== DNA-directed RNA polymerases I, II, and III subunit RPABC5 (POLR2L), Homo sapiens (entries 1 to 209 of 418) ==

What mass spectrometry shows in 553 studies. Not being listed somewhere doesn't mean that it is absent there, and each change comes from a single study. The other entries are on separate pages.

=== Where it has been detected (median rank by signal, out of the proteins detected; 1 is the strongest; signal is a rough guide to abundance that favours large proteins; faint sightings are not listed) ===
- IMR-90 cells | #430 of 7500 (1 study)
- iPSC-derived dopaminergic neurons | #1300 of 8800 (1 study)
- SK-N-BE(2)-C cells | #960 of 4700 (1 study)
- double-positive cells | #1100 of 5800 (1 study)
- SK-MEL-147 cells | #1400 of 8000 (1 study)
- T24 cells | #1200 of 6100 (2 studies, 400 to 2000)
- pluripotent stem cells | #1200 of 5600 (1 study)
- SK-MEL-2 cells | #1300 of 6600 (1 study)
- QBI-293 cells | #1300 of 7000 (1 study)
- neurons | #1200 of 5800 (1 study)
- BLM cells | #1400 of 7700 (1 study)
- chronic lymphocytic leukemia cells | #1000 of 4000 (2 studies)
- Flp-In 293 cells | #1500 of 7700 (1 study)
- leukemic stem/progenitor cells | #1500 of 7800 (1 study)
- mobilized peripheral blood CD34+ cells | #1600 of 8300 (1 study)
- lymphoma cell lines | #1800 of 9100 (1 study)
- A431 cells | #1700 of 7900 (3 studies, 1400 to 3800)
- neural progenitor cells | #1600 of 7300 (3 studies, 990 to 2100)
- melanoma cells | #1700 of 7400 (1 study)
- HEK293 Flp-In cells | #1800 of 8400 (1 study)
- amniotic fluid cells | #1000 of 2700 (1 study)
- MEG-01 cells | #1800 of 7400 (1 study)
- OPM-2 cells | #1900 of 8100 (1 study)
- LUHMES cells | #1500 of 4700 (2 studies, 1400 to 1500)
- HUVEC | #2000 of 8500 (3 studies, 1800 to 2300)
- 1321N1 cells | #2300 of 11000 (1 study)
- MD55A3 cells | #1900 of 7700 (1 study)
- LP-1 cells | #2000 of 8100 (1 study)
- HCT-15 cells | #1700 of 5900 (2 studies, 1200 to 2200)
- VL-17A cells | #1800 of 6100 (1 study)
- H1299 cells | #1900 of 7300 (3 studies, 1500 to 4200)
- NCI-H23 cells | #1800 of 6100 (2 studies)
- skin organoid epidermis | #2000 of 7100 (1 study)
- SW480 cells | #2100 of 7700 (4 studies, 520 to 4500)
- LPS141 cells | #2000 of 6600 (1 study)
- H441 cells | #2100 of 7700 (2 studies, 2000 to 2200)
- NCI-H1975 cells | #2200 of 7900 (1 study)
- HAP1 cells | #2100 of 7000 (8 studies, middle half 1800 to 2700)
- HEK293 cells | #2000 of 6700 (34 studies, middle half 1600 to 2900)
- Merkel cell carcinoma xenograft tumor (Homo sapiens with Mus musculus) | #2600 of 11000 (1 study)
- cardiac organoids | #2000 of 6600 (1 study)
- HMEC-1 cells | #1500 of 3300 (1 study)
- AGS cells | #1800 of 5300 (3 studies, 1700 to 3300)
- 22Rv1 cells | #2000 of 6000 (3 studies, 1700 to 2900)
- neural stem cells | #2400 of 8400 (2 studies, 1500 to 3200)
- brain endothelial cells | #2400 of 8500 (1 study)
- BT-474 cells | #2000 of 5800 (4 studies, 1100 to 3900)
- KM12 cells | #2200 of 6700 (1 study)
- BE(2)-C cells | #2300 of 7400 (1 study)
- kidney endothelial cells | #2400 of 8500 (1 study)
- HT-29 cells | #2300 of 7500 (5 studies, 1900 to 2900)
- EA.hy926 cells | #2400 of 7900 (2 studies, 2000 to 2800)
- cerebral organoids | #2000 of 5400 (5 studies, 1500 to 2700)
- coronary artery endothelial cells | #1900 of 4800 (2 studies, 1500 to 2300)
- fibroblasts | #2300 of 6800 (3 studies, 1900 to 3600)
- iPSC-derived podocytes | #1600 of 3400 (1 study)
- A2780 cells | #2400 of 7600 (2 studies, 2100 to 2800)
- lung adenocarcinoma cells | #2400 of 7100 (2 studies, 1500 to 3300)
- cancer cell lines | #2400 of 6900 (2 studies, 2000 to 2700)
- H1792 cells | #1500 of 2900 (1 study)
- THP-1 macrophages | #2100 of 5500 (7 studies, 1800 to 3500)
- colorectal tumor | #2900 of 10000 (1 study)
- aortic endothelial cells | #2700 of 8600 (1 study)
- teratoma | #1700 of 3400 (1 study)
- neutrophils | #2100 of 5000 (1 study)
- Kasumi-1 cells | #1900 of 4500 (1 study)
- THP-1 cells | #2200 of 5900 (6 studies, 1500 to 3700)
- MelJuSo cells | #2400 of 6700 (1 study)
- HFFF-TERT fibroblasts (Homo sapiens with human cytomegalovirus) | #2200 of 5800 (1 study)
- T47D cells | #2300 of 5900 (3 studies, 1700 to 4300)
- 293T cells | #2600 of 7600 (1 study)
- SU-DIPGXIII cells | #1500 of 2600 (1 study)
- cardiac endothelial cells | #2700 of 8400 (1 study)
- U251 cells | #2400 of 6500 (2 studies, 1300 to 3500)
- liver endothelial cells | #2700 of 8400 (1 study)
- 293T cells (Homo sapiens with Severe acute respiratory syndrome coronavirus 2) | #2600 of 7600 (1 study)
- SK-N-BE(2) cells | #2400 of 6600 (2 studies, 1400 to 3500)
- NCI-H2030 cells | #2200 of 5600 (2 studies, 1900 to 2500)
- SK-OV-3 cells | #1900 of 3900 (1 study)
- monocyte-derived macrophages | #2400 of 6300 (2 studies, 2100 to 2600)
- blood outgrowth endothelial cells | #2800 of 8300 (1 study)
- WM239A cells | #2600 of 7200 (1 study)
- iPSC-derived cardiac cells | #2500 of 6800 (1 study)
- jejunal enteroids | #2500 of 6700 (1 study)
- lung endothelial cells | #2800 of 8500 (1 study)
- Jurkat cells | #2500 of 6700 (12 studies, middle half 2000 to 3500)
- medulloblastoma tumor | #2800 of 8300 (1 study)
- jejunal enterocytes | #2400 of 6200 (1 study)
- keratinocytes | #1900 of 3700 (2 studies, 1700 to 2000)
- MCF-7 cells | #2500 of 6400 (13 studies, middle half 2100 to 3500)
- A549-ACE2 cells (Homo sapiens with Severe acute respiratory syndrome coronavirus 2) | #2200 of 5200 (1 study)
- CD4+ T cells | #2700 of 7700 (1 study)
- BeWo b30 cells | #2000 of 4000 (1 study)
- AML cells | #2400 of 6000 (3 studies, 2100 to 3400)
- SNU-387 cells | #2500 of 6300 (2 studies, 1700 to 3200)
- Calu-3 cells | #2700 of 7400 (2 studies, 2500 to 2900)
- Ramos cells | #2500 of 6600 (3 studies)
- HFFF2 cells (Homo sapiens with Human betaherpesvirus 5) | #2600 of 6800 (1 study)
- skin tumor | #2500 of 6500 (1 study)
- OCI-AML3 cells | #2100 of 4300 (3 studies, 1900 to 4200)
- adipose-derived stem cells | #1800 of 3100 (1 study)
- U2OS cells | #2600 of 6700 (10 studies, middle half 2300 to 2900)
- CD4+CCR6+ T cells | #2300 of 5000 (1 study)
- MV4-11 cells | #2600 of 6300 (6 studies, 1200 to 4000)
- Huh7 cells (Homo sapiens with Severe acute respiratory syndrome coronavirus 2) | #2500 of 5900 (2 studies, 2300 to 2700)
- RD cells | #2900 of 7700 (2 studies, 2700 to 3000)
- RKO cells | #2700 of 6600 (4 studies, 1100 to 3500)
- peripheral blood leukocytes | #2100 of 4100 (1 study)
- HPAC cells | #2600 of 6100 (1 study)
- A549 cells | #2700 of 6800 (18 studies, middle half 2100 to 3600)
- T cells | #1900 of 3300 (4 studies, 1500 to 2600)
- peripheral blood mononuclear cells | #2600 of 5900 (2 studies, 2500 to 2600)
- AsPC-1 cells | #2700 of 6700 (1 study)
- SW48 cells | #1900 of 3400 (1 study)
- HepG2 cells | #3000 of 7800 (11 studies, middle half 2300 to 3200)
- Huh7 cells | #3000 of 7900 (6 studies, 1900 to 7000)
- OVCAR-3 cells | #3100 of 8700 (2 studies, 2000 to 4300)
- K029A cells | #2700 of 6300 (1 study)
- embryonic stem cells | #2900 of 7200 (5 studies, 1300 to 4100)
- A549 cells (Homo sapiens with Simian adenovirus Y25 with Severe acute respiratory syndrome coronavirus 2) | #2700 of 6400 (1 study)
- cancer-associated fibroblasts | #2800 of 6700 (2 studies, 2200 to 3400)
- K562 cells | #2600 of 6100 (14 studies, middle half 2100 to 2900)
- PC-3 cells | #2800 of 6900 (7 studies, 1700 to 3200)
- LS174T cells | #2000 of 3500 (1 study)
- HFF-1 cells | #2800 of 6500 (2 studies, 2300 to 3200)
- iPSC-derived neurons | #2800 of 6600 (5 studies, 1400 to 4300)
- N/TERT-1 keratinocytes | #2900 of 6900 (1 study)
- jejunal mucosa | #2800 of 6400 (1 study)
- LX-2 cells | #3000 of 7300 (2 studies, 2400 to 3600)
- Panc 10.05 cells | #2600 of 5500 (1 study)
- SK-BR-3 cells | #2700 of 5700 (2 studies, 1500 to 3800)
- NCI-H1650 cells | #2100 of 3300 (1 study)
- CuFi-5 cells | #2200 of 3700 (1 study)
- MCF10A cells | #3000 of 7200 (5 studies, 1900 to 3400)
- RPE1 cells | #2000 of 3000 (3 studies, 1800 to 2100)
- LM2 cells | #3100 of 7400 (1 study)
- MM.1S cells | #2800 of 6100 (6 studies, 1200 to 4600)
- dermal microvascular endothelial cells | #2900 of 6500 (1 study)
- HBEC3-KT cells | #2500 of 4600 (1 study)
- HL-60 cells | #2700 of 5500 (2 studies, 1700 to 3700)
- HT-1080 cells | #2900 of 6600 (4 studies, 910 to 5100)
- hESC-derived organoids | #3100 of 7200 (1 study)
- low-grade serous ovarian carcinoma cell lines | #2700 of 5500 (1 study)
- prostate cancer organoids | #3100 of 7100 (1 study)
- NB1 cells | #3400 of 8300 (2 studies, 2100 to 4600)
- HCT116 cells | #2800 of 5800 (21 studies, middle half 2100 to 3100)
- induced pluripotent stem cells | #3300 of 7800 (11 studies, middle half 1800 to 3700)
- valve interstitial cells | #3200 of 7600 (1 study)
- hepatocytes | #2500 of 4500 (1 study)
- Caco-2 cells | #2800 of 5900 (2 studies, 2800 to 2900)
- DAOY cells | #3100 of 7000 (1 study)
- endothelial colony forming cells | #3400 of 8300 (1 study)
- AMO-1 cells | #2700 of 5300 (1 study)
- A375 cells | #3000 of 6500 (8 studies, middle half 2500 to 3100)
- SW620 cells | #3000 of 6700 (4 studies, 1900 to 4500)
- Panc-1 cells | #2900 of 6200 (6 studies, 1400 to 4200)
- hTERT RPE-1 cells | #3300 of 7800 (2 studies, 2500 to 4100)
- Calu-3 cells (Homo sapiens with Severe acute respiratory syndrome coronavirus 2) | #3200 of 7400 (3 studies, 2800 to 4500)
- skin fibroblasts | #2700 of 5100 (4 studies, 2200 to 3500)
- SeAx cells | #2200 of 3500 (1 study)
- HEK293T cells | #3100 of 6700 (20 studies, middle half 1700 to 4200)
- peripheral blood leukemia cells | #2900 of 5600 (3 studies, 2700 to 3400)
- tumor pericytes | #2800 of 5600 (1 study)
- induced neurons | #3200 of 7000 (2 studies, 2500 to 3800)
- cultured adipocytes | #3000 of 6000 (1 study)
- SH-SY5Y cells | #3300 of 7500 (11 studies, middle half 2300 to 3700)
- SK-MEL-28 cells | #3200 of 7000 (2 studies, 1700 to 4700)
- T-REx-293 cells | #3200 of 7100 (2 studies, 2200 to 4300)
- fibroblasts (Homo sapiens with Human betaherpesvirus 5) | #3200 of 6900 (1 study)
- pancreas | #3000 of 6200 (3 studies, 1600 to 4200)
- HUVEC-CS cells | #3000 of 5900 (1 study)
- DLD-1 cells | #2400 of 3800 (5 studies, 1600 to 2800)
- iPS cells | #3300 of 7100 (2 studies, 2700 to 3900)
- SK-N-SH cells | #2200 of 3300 (1 study)
- A549-ACE2 cells | #2900 of 5400 (2 studies, 2100 to 3700)
- brain microvascular endothelial cells | #3200 of 6500 (2 studies, 2900 to 3400)
- A673 cells | #3100 of 6300 (1 study)
- HFFF2 cells | #3200 of 6700 (1 study)
- iPSC-derived midbrain progenitor cells | #3300 of 6700 (1 study)
- naive T cells | #2900 of 5400 (1 study)
- pancreatic duct-like organoids | #2900 of 5200 (2 studies)
- HaCaT cells | #3700 of 8400 (3 studies, 3600 to 4100)
- CD34+ bone marrow cells | #2600 of 4100 (1 study)
- Expi293F cells | #2300 of 3400 (1 study)
- A431/CCKBR cells | #2400 of 3500 (1 study)
- PNT1A cells | #2900 of 5300 (1 study)
- embryoid bodies | #2800 of 4700 (1 study)
- A375R cells | #3000 of 5600 (1 study)
- ovarian tumor | #3700 of 8100 (2 studies, 2700 to 4600)
- SW1990 cells | #3400 of 7000 (1 study)
- KMS-34 cells | #2800 of 4700 (1 study)
- Caco-2 cells (Homo sapiens with Severe acute respiratory syndrome coronavirus 2) | #2900 of 4900 (3 studies, 2700 to 3200)
- HK-2 cells (Homo sapiens with Severe acute respiratory syndrome coronavirus 2) | #2700 of 4300 (1 study)
- colorectal adenoma | #3000 of 5200 (2 studies, 2600 to 3300)
- SUM159PT cells | #3100 of 5600 (4 studies, 730 to 4200)
- subcutaneous adipose tissue | #2600 of 3900 (1 study)
- TEX cells | #3400 of 6800 (1 study)
- GAMG cells | #3600 of 7400 (1 study)
- MEL202 R625G-DEG cells | #3700 of 7900 (1 study)
- LNCaP cells | #3400 of 6600 (3 studies, 1800 to 3600)
- Ewing sarcoma xenograft tumors (Homo sapiens with Mus musculus) | #3100 of 5600 (1 study)
- dermal fibroblasts | #3200 of 5800 (3 studies, 1700 to 4100)
- trophectoderm-like cells | #3900 of 8600 (1 study)
- MDA-MB-231 cells | #3100 of 5700 (15 studies, middle half 2100 to 3700)
- MIA PaCa-2 cells | #3200 of 5700 (6 studies, 2600 to 4500)
- myotubes | #2900 of 4800 (1 study)
- HPNE cells | #3000 of 4900 (1 study)
- A549 cells (Homo sapiens with Human adenovirus C serotype 5) | #3200 of 5600 (1 study)
- foreskin fibroblasts | #2900 of 4800 (1 study)